# Homo sapiens MRPL12 (Large ribosomal subunit protein bL12m) [P52815] (entries 1 to 249 of 748)

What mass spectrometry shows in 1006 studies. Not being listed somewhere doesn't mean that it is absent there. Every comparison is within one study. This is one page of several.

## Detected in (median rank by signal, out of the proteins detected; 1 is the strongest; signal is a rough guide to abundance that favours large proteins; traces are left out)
  PEO1 cells — rank 100 of 6300 (1 study)
  blastocyst — rank 180 of 5800 (1 study)
  Huh7 xenograft tumor (Homo sapiens with Mus musculus) — rank 220 of 4400 (1 study)
  HepaRG cells — rank 160 of 2200 (2 studies)
  SK-N-BE(2)-C cells — rank 240 of 4700 (1 study)
  T-REx-293 cells — rank 310 of 7100 (2 studies, 300 to 320)
  MEG-01 cells — rank 350 of 7300 (2 studies, 300 to 410)
  cancer cell lines — rank 340 of 6600 (1 study)
  SK-MEL-239 cells — rank 290 of 4700 (1 study)
  OVSAHO cells — rank 300 of 5000 (1 study)
  CaOV3 cells — rank 310 of 5000 (1 study)
  HEK293 Flp-In cells — rank 410 of 8400 (1 study)
  HD-MB03 cells — rank 290 of 4300 (2 studies, 260 to 320)
  451Lu cells — rank 290 of 4000 (1 study)
  SW1990 cells — rank 390 of 7000 (1 study)
  SK-MEL-2 cells — rank 390 of 6600 (1 study)
  RD cells — rank 430 of 7700 (2 studies, 340 to 510)
  MM.1S cells — rank 360 of 5400 (5 studies, 240 to 1200)
  LP-1 cells — rank 460 of 8100 (1 study)
  Expi293F cells — rank 300 of 3400 (1 study)
  Flp-In 293 cells — rank 460 of 7700 (1 study)
  OMM2.5 cells — rank 310 of 3400 (1 study)
  JHOC-5 cells — rank 450 of 6900 (2 studies, 450 to 460)
  jejunal enteroids — rank 450 of 6700 (1 study)
  jejunal enterocytes — rank 440 of 6200 (1 study)
  induced hepatocytes — rank 430 of 5900 (1 study)
  OVCAR-3 cells — rank 530 of 8700 (2 studies, 350 to 710)
  OV231 cells — rank 480 of 7200 (1 study)
  NIH:OVCAR-3 cells — rank 420 of 4900 (1 study)
  MV4-11 cells — rank 510 of 6700 (5 studies, 320 to 690)
  bone marrow plasma cells — rank 390 of 3900 (1 study)
  OPM-2 cells — rank 570 of 8100 (1 study)
  H441 cells — rank 560 of 7600 (3 studies, 250 to 1000)
  HEL cells — rank 480 of 5500 (1 study)
  prostate cancer cells — rank 570 of 7100 (3 studies, 84 to 600)
  A2780 cells — rank 580 of 7300 (3 studies, 560 to 930)
  MelJuSo cells — rank 560 of 6700 (1 study)
  diffuse intrinsic pontine glioma cells — rank 350 of 2600 (1 study)
  SK-N-BE(2) cells — rank 610 of 7600 (1 study)
  LPS141 cells — rank 570 of 6600 (1 study)
  RH36 cells — rank 460 of 4300 (1 study)
  QBI-293 cells — rank 600 of 7000 (1 study)
  ES-2 cells — rank 500 of 4800 (1 study)
  colon goblet cells — rank 600 of 6800 (1 study)
  HT-29 cells — rank 670 of 8300 (4 studies, 380 to 1300)
  EBC-1 cells — rank 620 of 7100 (1 study)
  transplanted colon organoids — rank 520 of 4700 (1 study)
  colon cancer cells — rank 600 of 6100 (1 study)
  differentiated neural progenitor cells — rank 590 of 5900 (1 study)
  adipose-derived stem cells — rank 430 of 3100 (1 study)
  LN-229 cells — rank 250 of 1100 (1 study)
  2-cell embryo — rank 620 of 6100 (1 study)
  A549 cells (Homo sapiens with Influenza A virus) — rank 730 of 8600 (3 studies, 660 to 840)
  PANC-1 and stellate cell co-culture — rank 370 of 2200 (1 study)
  glioblastoma primary cells — rank 450 of 3200 (1 study)
  HEK293 cells — rank 590 of 5400 (41 studies, middle half 350 to 790)
  143B cells — rank 540 of 4500 (1 study)
  bile duct — rank 550 of 4600 (1 study)
  gastric cancer cell lines — rank 700 of 7500 (1 study)
  MFM223 and MDA-MB-231 cells — rank 680 of 6900 (1 study)
  LS180 cells — rank 850 of 11000 (1 study)
  low-grade serous ovarian carcinoma cell lines — rank 600 of 5500 (1 study)
  jejunal mucosa — rank 660 of 6400 (1 study)
  IGROV1 cells — rank 600 of 5200 (1 study)
  neural stem cells — rank 770 of 8400 (2 studies, 450 to 1100)
  BE(2)-C cells — rank 620 of 5400 (2 studies, 540 to 700)
  amniotic fluid cells — rank 440 of 2700 (1 study)
  KYSE-270 cells — rank 770 of 8300 (1 study)
  LNCaP AI cells — rank 690 of 6700 (1 study)
  H1975 cells — rank 470 of 3000 (1 study)
  germinal vesicle oocytes — rank 660 of 6000 (1 study)
  HSC-6 cells — rank 490 of 3200 (1 study)
  A549-ACE2 cells (Homo sapiens with Severe acute respiratory syndrome coronavirus 2) — rank 630 of 5400 (2 studies, 440 to 830)
  left ventricle myocardium — rank 240 of 800 (1 study)
  LN-18 cells — rank 410 of 2300 (1 study)
  double-positive cells — rank 660 of 5800 (1 study)
  Flp-In T-REx 293 cells — rank 800 of 8300 (1 study)
  intrahepatic cholangiocarcinoma cell lines — rank 460 of 2700 (1 study)
  TT cells — rank 800 of 8100 (1 study)
  THP-1 cells (Homo sapiens with Semliki Forest virus) — rank 630 of 4900 (1 study)
  neurons — rank 680 of 5800 (1 study)
  EGI-1 cells — rank 690 of 5800 (1 study)
  293T cells (Homo sapiens with Severe acute respiratory syndrome coronavirus 2) — rank 790 of 7600 (1 study)
  synovial fibroblasts — rank 420 of 2200 (1 study)
  MOLT-4 cells — rank 650 of 5000 (1 study)
  MDA-MB-436 cells — rank 370 of 1600 (1 study)
  Merkel cell carcinoma xenograft tumor (Homo sapiens with Mus musculus) — rank 960 of 11000 (1 study)
  A549 cells (Homo sapiens with Influenza B virus) — rank 680 of 5300 (1 study)
  aortic smooth muscle cells — rank 670 of 5300 (1 study)
  Panc-1 cells — rank 680 of 5300 (7 studies, 330 to 980)
  VL-17A cells — rank 740 of 6100 (1 study)
  HEK293T cells (Homo sapiens with Severe acute respiratory syndrome coronavirus 2) — rank 690 of 5200 (1 study)
  NCI-H2030 cells — rank 720 of 5600 (2 studies, 460 to 990)
  cholangiocytes — rank 860 of 7500 (1 study)
  HCT-15 cells — rank 760 of 5900 (2 studies, 330 to 1200)
  skin organoid epidermis — rank 830 of 7100 (1 study)
  HMEC-1 cells — rank 580 of 3300 (1 study)
  iPSC-derived cardiomyocytes — rank 570 of 3200 (4 studies, 450 to 990)
  293T cells — rank 730 of 5400 (2 studies, 730 to 740)
  HCT116 cells — rank 650 of 4200 (22 studies, middle half 370 to 860)
  colon organoids — rank 870 of 7500 (1 study)
  1BR3-hTERT cells — rank 870 of 7400 (1 study)
  A549-ACE2 cells — rank 750 of 5400 (2 studies, 480 to 1000)
  Calu-3 cells — rank 880 of 7400 (2 studies, 700 to 1100)
  KURAMOCHI cells — rank 720 of 5100 (1 study)
  MEL202 R625G-DEG cells — rank 910 of 7900 (1 study)
  NCI-H23 cells — rank 750 of 5400 (2 studies, 430 to 1100)
  A431 cells — rank 810 of 6200 (4 studies, 280 to 1800)
  HAP1 cells — rank 840 of 6700 (10 studies, middle half 800 to 1300)
  1321N1 cells — rank 1100 of 11000 (1 study)
  valve interstitial cells — rank 900 of 7600 (1 study)
  HSMM-C3 cells — rank 670 of 4100 (1 study)
  CD4+ CAR-T cells — rank 760 of 5100 (1 study)
  KMS-34 cells — rank 720 of 4700 (1 study)
  PC-3 cells — rank 870 of 6600 (6 studies, 190 to 3400)
  BeWo b30 cells — rank 680 of 4000 (1 study)
  circulating osteoprogenitor cells — rank 570 of 2900 (1 study)
  SH-SY5Y cells — rank 900 of 7100 (13 studies, middle half 620 to 1300)
  HL-60 cells — rank 780 of 5400 (3 studies, 580 to 2600)
  OCI-AML3 cells — rank 700 of 4200 (2 studies, 660 to 740)
  SK-MEL-28 cells — rank 900 of 7000 (2 studies, 790 to 1000)
  NLF cells — rank 650 of 3600 (1 study)
  pancreatic cancer cell lines — rank 650 of 3500 (1 study)
  SU.86.86 cells — rank 980 of 7900 (1 study)
  SU-DIPGXIII cells — rank 560 of 2600 (1 study)
  AC16 cells — rank 880 of 6500 (2 studies, 620 to 1100)
  HaCaT cells — rank 510 of 2200 (8 studies, middle half 410 to 760)
  kidney organoids — rank 650 of 3500 (1 study)
  HUVEC — rank 900 of 6500 (5 studies, 290 to 1400)
  HepG2 cells — rank 860 of 6000 (18 studies, middle half 540 to 1300)
  MCF10A cells — rank 750 of 4500 (10 studies, middle half 620 to 900)
  U251 cells — rank 840 of 5700 (2 studies, 640 to 1000)
  HEK293T cells — rank 830 of 5600 (36 studies, middle half 430 to 1400)
  intestine — rank 520 of 2200 (1 study)
  Huh-7 Lunet cells — rank 590 of 2700 (1 study)
  glioma stem cells — rank 950 of 7000 (3 studies, 930 to 2000)
  endothelial colony forming cells — rank 1000 of 8300 (1 study)
  lung adenocarcinoma cells — rank 960 of 7100 (2 studies, 240 to 1700)
  PL45 cells — rank 580 of 2500 (1 study)
  inner foreskin — rank 280 of 580 (1 study)
  H4 neuroglioma cells — rank 690 of 3500 (1 study)
  embryonic stem cells — rank 840 of 5100 (4 studies, 410 to 2400)
  leukemic stem/progenitor cells — rank 1000 of 7800 (1 study)
  MCF7 cells — rank 770 of 4200 (29 studies, middle half 590 to 1100)
  esophagus — rank 800 of 4600 (4 studies, 660 to 1900)
  mobilized peripheral blood CD34+ cells — rank 1100 of 8300 (1 study)
  CD34+ hematopoietic stem/progenitor cells — rank 990 of 7000 (1 study)
  HK-2 cells — rank 810 of 4600 (2 studies, 550 to 1100)
  A549-ACE2 cells (Homo sapiens with Severe acute respiratory syndrome-related coronavirus) — rank 900 of 5700 (1 study)
  SK-BR-3 cells — rank 900 of 5700 (2 studies, 70 to 1700)
  RPMI-8226 cells — rank 950 of 6200 (2 studies, 400 to 1500)
  neural progenitor cells — rank 1000 of 7300 (3 studies, 840 to 1100)
  Ramos cells — rank 810 of 4500 (3 studies, 390 to 1000)
  induced pluripotent stem cells — rank 870 of 5100 (12 studies, middle half 590 to 1700)
  alveolar type 2 epithelial cells — rank 620 of 2600 (1 study)
  A549 cells — rank 970 of 6200 (25 studies, middle half 610 to 1200)
  BEAS-2B cells — rank 620 of 2500 (3 studies, 360 to 1100)
  OV81.2 cells — rank 1000 of 7200 (1 study)
  22Rv1 cells — rank 880 of 5100 (7 studies, 93 to 2100)
  T-ALL cells — rank 860 of 4800 (2 studies, 810 to 910)
  MSTO-211H spheroids — rank 240 of 360 (1 study)
  GAMG cells — rank 1000 of 6600 (1 study)
  iPSC-derived cardiomyocyte differentiation culture — rank 830 of 4400 (1 study)
  THP-1 cells — rank 960 of 5900 (11 studies, middle half 680 to 1300)
  kidney endothelial cells — rank 1200 of 8500 (1 study)
  lymphoma cell lines — rank 1200 of 9100 (1 study)
  U1 cells (Homo sapiens with Human immunodeficiency virus 1) — rank 1000 of 6400 (1 study)
  SCC-25 cells — rank 730 of 3300 (1 study)
  Panc 10.05 cells — rank 940 of 5500 (1 study)
  lung endothelial cells — rank 1200 of 8500 (1 study)
  H1944 cells — rank 660 of 2700 (1 study)
  SUM159PT cells — rank 960 of 5600 (6 studies, 400 to 2600)
  A1847 cells — rank 850 of 4400 (1 study)
  brainstem organoids — rank 710 of 3000 (1 study)
  outer foreskin — rank 320 of 600 (1 study)
  CD4+ T cells — rank 940 of 5200 (4 studies, 530 to 1400)
  colorectal cancer organoids — rank 1000 of 6200 (3 studies, 1000 to 1600)
  MKL-1 cells (Homo sapiens with Merkel cell polyomavirus) — rank 820 of 3900 (1 study)
  granulosa cells — rank 850 of 4000 (4 studies, 530 to 1200)
  HT-1080 cells — rank 1100 of 6600 (4 studies, 770 to 1700)
  SK-HEP-1 cells — rank 810 of 3600 (1 study)
  cardiac endothelial cells — rank 1200 of 8400 (1 study)
  SaOS-2 cells — rank 990 of 5400 (2 studies, 460 to 1500)
  brain endothelial cells — rank 1200 of 8500 (1 study)
  LGG275 astrocytoma cells — rank 990 of 5300 (1 study)
  SeAx cells — rank 800 of 3500 (1 study)
  AsPC-1 cells — rank 780 of 3200 (2 studies, 750 to 810)
  MIA PaCa-2 cells — rank 980 of 5200 (12 studies, middle half 710 to 1400)
  SNU-423 cells — rank 1100 of 6600 (1 study)
  A549 cells (Homo sapiens with Simian adenovirus Y25 with Severe acute respiratory syndrome coronavirus 2) — rank 1100 of 6400 (1 study)
  SK-OV-3 cells — rank 860 of 3900 (5 studies, 130 to 1500)
  PSN1 cells — rank 1300 of 8900 (1 study)
  tumor pericytes — rank 1000 of 5600 (1 study)
  colorectal tumor — rank 990 of 5100 (4 studies, 890 to 1200)
  alveoli — rank 520 of 1400 (1 study)
  C3A cells — rank 830 of 3400 (1 study)
  H1299 cells — rank 1200 of 7300 (3 studies, 620 to 2200)
  H4 cells — rank 1000 of 5100 (1 study)
  K562 cells — rank 1100 of 6000 (16 studies, middle half 620 to 1400)
  pancreatic ductal adenocarcinoma xenograft (Homo sapiens with Mus musculus) — rank 760 of 2800 (1 study)
  Calu-3 cells (Homo sapiens with Severe acute respiratory syndrome coronavirus 2) — rank 1200 of 7400 (3 studies, 730 to 1900)
  HCA2 fibroblasts — rank 640 of 2000 (1 study)
  cardiac organoids — rank 900 of 3900 (1 study)
  Kasumi-1 cells — rank 960 of 4300 (2 studies, 360 to 1600)
  pancreatic ductal adenocarcinoma cells — rank 550 of 1400 (1 study)
  LUHMES cells — rank 1000 of 4700 (2 studies, 870 to 1100)
  OCI-AML2 cells — rank 980 of 4400 (1 study)
  Huh7 cells — rank 1300 of 7300 (10 studies, middle half 560 to 1400)
  liver endothelial cells — rank 1400 of 8400 (1 study)
  myotubes — rank 740 of 2500 (3 studies, 660 to 2000)
  neuroblastoma cells — rank 770 of 2700 (2 studies, 470 to 1100)
  bone marrow mesenchymal progenitor cells — rank 870 of 3500 (1 study)
  WM239A cells — rank 1300 of 7200 (1 study)
  NBL-S cells — rank 930 of 3900 (1 study)
  cancer-associated fibroblasts — rank 1200 of 6700 (2 studies, 760 to 1700)
  thyroid — rank 700 of 2200 (1 study)
  Hep3B2.1-7 cells — rank 1200 of 6600 (1 study)
  iPSC-derived midbrain progenitor cells — rank 1200 of 6700 (1 study)
  myospheres — rank 750 of 2500 (1 study)
  Huh7 cells (Homo sapiens with Severe acute respiratory syndrome coronavirus 2) — rank 1300 of 7600 (1 study)
  proximal tubular epithelial cells — rank 1200 of 6400 (1 study)
  umbilical vein endothelial cells — rank 970 of 4100 (6 studies, 730 to 1100)
  peripheral blood AML blasts — rank 1100 of 5500 (1 study)
  peripheral blood leukemia cells — rank 1100 of 5600 (3 studies, 920 to 1200)
  Caco-2 cells — rank 1000 of 4300 (6 studies, 320 to 2700)
  Jurkat cells — rank 1200 of 5900 (18 studies, middle half 950 to 1700)
  BxPC-3 cells — rank 740 of 2400 (1 study)
  iPSC-derived midbrain dopaminergic neurons — rank 1300 of 6800 (2 studies, 1100 to 1400)
  A549 cells (Homo sapiens with Human adenovirus C serotype 5) — rank 1100 of 5600 (1 study)
  MDA-MB-231 cells — rank 1000 of 4600 (30 studies, middle half 800 to 1900)
  blood outgrowth endothelial cells — rank 1400 of 8300 (1 study)
  AMO-1 cells — rank 970 of 3900 (2 studies, 480 to 1400)
  glioblastoma cells — rank 1400 of 8700 (2 studies, 880 to 2000)
  epidermis of skin equivalent — rank 930 of 3700 (1 study)
  coronary artery endothelial cells — rank 1100 of 4700 (3 studies, 290 to 1100)
  N/TERT-1 keratinocytes — rank 1300 of 6900 (1 study)
  pluripotent stem cells — rank 1200 of 5600 (1 study)
  U2OS cells — rank 1300 of 6400 (15 studies, middle half 610 to 1600)
  SNU-C5 cells (Homo sapiens with Escherichia coli) — rank 1500 of 9100 (1 study)
  ECRF24 cells — rank 900 of 3300 (1 study)
  OVCAR-8 cells — rank 1200 of 6000 (3 studies, 1100 to 2200)
  bronchial epithelial cells — rank 960 of 3700 (3 studies, 690 to 2600)
  Caki-1 cells — rank 750 of 2300 (2 studies, 680 to 830)
  DLD-1 cells — rank 980 of 3800 (7 studies, 610 to 1300)
  A431/CCKBR cells — rank 940 of 3500 (1 study)
  H226 cells — rank 890 of 3100 (1 study)
  SNU-C5 cells — rank 1400 of 8000 (1 study)
  HPDE cells — rank 810 of 2500 (1 study)
  WM-266-4 cells — rank 800 of 2500 (1 study)